**Neurospora crassa NCU03579 – Pyridoxal phosphate homeostasis protein**

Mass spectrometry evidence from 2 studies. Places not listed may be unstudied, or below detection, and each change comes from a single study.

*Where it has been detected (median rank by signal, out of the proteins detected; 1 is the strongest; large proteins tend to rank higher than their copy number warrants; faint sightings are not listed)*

mycelium — no. 1500 of 3600 (1 study)
conidia — no. 2000 of 3600 (1 study)
cultured cells — no. 2300 of 3600 (1 study)